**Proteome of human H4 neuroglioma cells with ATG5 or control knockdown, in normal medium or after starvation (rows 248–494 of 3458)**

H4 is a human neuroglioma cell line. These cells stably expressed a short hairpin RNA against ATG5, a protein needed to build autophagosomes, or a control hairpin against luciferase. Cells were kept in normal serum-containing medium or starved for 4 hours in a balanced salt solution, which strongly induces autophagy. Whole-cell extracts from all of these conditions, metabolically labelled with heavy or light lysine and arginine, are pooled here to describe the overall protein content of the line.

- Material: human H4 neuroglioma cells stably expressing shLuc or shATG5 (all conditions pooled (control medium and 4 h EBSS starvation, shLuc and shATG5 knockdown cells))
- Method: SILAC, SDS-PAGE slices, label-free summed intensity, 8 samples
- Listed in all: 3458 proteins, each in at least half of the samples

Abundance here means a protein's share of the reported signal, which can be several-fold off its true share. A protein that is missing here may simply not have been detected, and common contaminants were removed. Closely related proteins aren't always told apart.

rank	gene name	accession	amount (%)
248	PLS3	P13797	0.075
249	SERBP1	Q8NC51	0.075
250	EIF2S1	P05198	0.075
251	PRDX5	P30044	0.075
252	RPL9	P32969	0.074
253	RPS5	P46782	0.074
254	DDX17	Q92841	0.073
255	CS	O75390	0.073
256	PRDX3	P30048	0.073
257	RPL15	P61313	0.073
258	GSTM3	P21266	0.072
259	DARS1	P14868	0.072
260	HADHA	P40939	0.072
261	DHX9	Q08211	0.072
262	ATIC	P31939	0.071
263	RPL11	P62913	0.071
264	TUBA1B	P68363	0.071
265	DDB1	Q16531	0.071
266	ATP5PO	P48047	0.071
267	RPN2	P04844	0.071
268	PSMD11	O00231	0.07
269	HSD17B10	Q99714	0.07
270	SEC22B	O75396	0.07
271	YARS1	P54577	0.07
272	PTGR1	Q14914	0.07
273	HYOU1	Q9Y4L1	0.069
274	PPP2R1A	P30153	0.069
275	RPL30	P62888	0.069
276	MCM7	P33993	0.069
277	RPL26	P61254	0.068
278	IARS1	P41252	0.068
279	CACYBP	Q9HB71	0.068
280	BSG	P35613	0.067
281	SYNCRIP	O60506	0.066
282	KARS1	Q15046	0.066
283	MCM3	P25205	0.066
284	PSMD2	Q13200	0.064
285	PSME2	Q9UL46	0.064
286	PSMA1	P25786	0.064
287	ANXA3	P12429	0.064
288	ASNS	P08243	0.063
289	PSMA6	P60900	0.063
290	PSMA5	P28066	0.062
291	SNRPD1	P62314	0.062
292	RPL14	P50914	0.062
293	MAP4	P27816	0.062
294	LARS1	Q9P2J5	0.062
295	RPLP2	P05387	0.062
296	PSMC4	P43686	0.062
297	ILF2	Q12905	0.061
298	SLC25A3	Q00325	0.061
299	ANP32A	P39687	0.061
300	G3BP1	Q13283	0.061
301	LRRC59	Q96AG4	0.06
302	PSMA2	P25787	0.06
303	EEF1B2	P24534	0.06
304	SERPINB6	P35237	0.06
305	FUBP1	Q96AE4	0.06
306	COPA	P53621	0.06
307	KTN1	Q86UP2	0.06
308	OLA1	Q9NTK5	0.059
309	HADHB	P55084	0.059
310	GOT1	P17174	0.059
311	CSTB	P04080	0.059
312	RPL23	P62829	0.059
313	NPEPPS	P55786	0.059
314	RPL19	P84098	0.059
315	EIF3F	O00303	0.058
316	RPL31	P62899	0.058
317	APEX1	P27695	0.057
318	ARHGDIA	P52565	0.057
319	IMMT	Q16891	0.057
320	EIF3B	P55884	0.056
321	AKR1B1	P15121	0.056
322	CTPS1	P17812	0.056
323	PDIA4	P13667	0.055
324	LGALS3	P17931	0.055
325	RAB1A	P62820	0.055
326	VARS1	P26640	0.055
327	ERP29	P30040	0.055
328	RPL17	P18621	0.054
329	CAD	P27708	0.054
330	COPB1	P53618	0.054
331	BASP1	P80723	0.053
332	PSMA4	P25789	0.053
333	DSP	P15924	0.053
334	PRDX4	Q13162	0.052
335	MCM2	P49736	0.052
336	SND1	Q7KZF4	0.052
337	HNRNPM	P52272	0.052
338	PARP1	P09874	0.052
339	TPD52	P55327	0.051
340	APRT	P07741	0.051
341	MCM4	P33991	0.051
342	PPA1	Q15181	0.05
343	H1-5	P16401	0.049
344	MYOF	Q9NZM1	0.049
345	AK2	P54819	0.049
346	SSB	P05455	0.049
347	TPD52L2	O43399	0.049
348	HSD17B4	P51659	0.049
349	YBX3	P16989	0.049
350	BZW1	Q7L1Q6	0.049
351	EIF3C/EIF3CL	Q99613	0.049
352	PYGL	P06737	0.049
353	GSTO1	P78417	0.048
354	RPL21	P46778	0.048
355	PSMD3	O43242	0.048
356	PSMB5	P28074	0.048
357	SOD1	P00441	0.048
358	MCM6	Q14566	0.048
359	NSUN2	Q08J23	0.048
360	DDT/DDTL	P30046	0.048
361	SDHA	P31040	0.047
362	NACA	Q13765	0.047
363	TUBA4A	P68366	0.047
364	EIF3E	P60228	0.047
365	VPS35	Q96QK1	0.047
366	ETFA	P13804	0.046
367	RPL27A	P46776	0.046
368	PSMC2	P35998	0.046
369	RPL24	P83731	0.046
370	HNRNPD	Q14103	0.046
371	GLO1	Q04760	0.046
372	RPS21	P63220	0.046
373	RPL18A	Q02543	0.046
374	FH	P07954	0.045
375	PEBP1	P30086	0.045
376	EIF3L	Q9Y262	0.045
377	ETFB	P38117	0.045
378	DHX15	O43143	0.045
379	RPS15	P62841	0.045
380	RPL28	P46779	0.045
381	SLC1A5	Q15758	0.045
382	CKAP4	Q07065	0.045
383	PLIN3	O60664	0.045
384	NASP	P49321	0.045
385	DDX1	Q92499	0.044
386	ACTN1	P12814	0.044
387	EIF3M	Q7L2H7	0.044
388	PRPS1	P60891	0.044
389	PSMB2	P49721	0.044
390	MAT2A	P31153	0.044
391	TPR	P12270	0.044
392	RPL32	P62910	0.044
393	SLC25A6	P12236	0.044
394	SEPTIN2	Q15019	0.043
395	RPS27	P42677	0.043
396	RPS26/RPS26P11	P62854	0.043
397	EIF4A3	P38919	0.043
398	TRIM28	Q13263	0.043
399	PC	P11498	0.043
400	PRMT1	Q99873	0.042
401	PSME1	Q06323	0.042
402	WDR1	O75083	0.042
403	EIF4B	P23588	0.042
404	TUBB8	Q3ZCM7	0.042
405	DLD	P09622	0.041
406	UGP2	Q16851	0.041
407	PSMC6	P62333	0.041
408	SEC31A	O94979	0.041
409	RAP1B/RAP1BL/RAP1A	P61224	0.041
410	CTNNA1	P35221	0.041
411	RTN4	Q9NQC3	0.041
412	DDOST	P39656	0.041
413	TMED10	P49755	0.041
414	RAB7A	P51149	0.041
415	PSMA3	P25788	0.041
416	RPL35A	P18077	0.04
417	GFPT1	Q06210	0.04
418	HNRNPAB	Q99729	0.04
419	LTA4H	P09960	0.04
420	RBBP7	Q16576	0.039
421	NAP1L4	Q99733	0.039
422	ATP5F1C	P36542	0.039
423	PSMD5	Q16401	0.039
424	ILF3	Q12906	0.039
425	PSMC3	P17980	0.039
426	HDGF	P51858	0.039
427	ATP1B3	P54709	0.039
428	RPL34	P49207	0.039
429	PSMC5	P62195	0.039
430	DDX3X/DDX3Y	O00571	0.039
431	PNP	P00491	0.039
432	YBX1	P67809	0.039
433	ACAT1	P24752	0.038
434	RPS24	P62847	0.038
435	KHSRP	Q92945	0.038
436	COPG1	Q9Y678	0.038
437	PSMD1	Q99460	0.038
438	ST13/ST13P4/ST13P5	P50502	0.038
439	SNRNP200	O75643	0.038
440	MTCH2	Q9Y6C9	0.038
441	COX5A	P20674	0.037
442	MCM5	P33992	0.037
443	UPF1	Q92900	0.037
444	MAPRE1	Q15691	0.037
445	CALM2	E7EMB3	0.037
446	NUDT5	Q9UKK9	0.037
447	ACTR3	P61158	0.037
448	TNPO1	Q92973	0.037
449	NARS1	O43776	0.037
450	PCMT1	P22061	0.036
451	ATP2A2	P16615	0.036
452	LONP1	P36776	0.036
453	YWHAH	Q04917	0.036
454	ATP5PB	P24539	0.036
455	TPT1	P13693	0.036
456	CYC1	P08574	0.036
457	ECHS1	P30084	0.035
458	SLC25A11	Q02978	0.035
459	CAPZA1	P52907	0.035
460	EIF3I	Q13347	0.035
461	ALDH3A2	P51648	0.035
462	PSMD7	P51665	0.035
463	ITPR1	Q14643	0.035
464	STRAP	Q9Y3F4	0.035
465	EIF1	P41567	0.034
466	OXCT1	P55809	0.034
467	PRKCSH	P14314	0.034
468	TBCA	O75347	0.034
469	S100A10	P60903	0.034
470	CAPZB	P47756	0.034
471	SSBP1	Q04837	0.034
472	RAC1/RAC3	P63000	0.034
473	PSMC1	P62191	0.034
474	PSMD12	O00232	0.033
475	RPL29	P47914	0.033
476	ACADM	P11310	0.033
477	PRPF19	Q9UMS4	0.033
478	KPNA2	P52292	0.033
479	VDAC3	Q9Y277	0.033
480	ESYT1	Q9BSJ8	0.033
481	RPL36	Q9Y3U8	0.033
482	RANBP1	P43487	0.033
483	EIF4G2	P78344	0.033
484	DDX21	Q9NR30	0.033
485	FARSA	Q9Y285	0.033
486	PSMB1	P20618	0.033
487	RCC2	Q9P258	0.032
488	TXNDC5	Q8NBS9	0.032
489	PSMD13	Q9UNM6	0.032
490	RPS23	P62266	0.032
491	PSMB3	P49720	0.032
492	RAB6A	P20340	0.032
493	GLUD1/GLUD2	P00367	0.032
494	HUWE1	Q7Z6Z7	0.031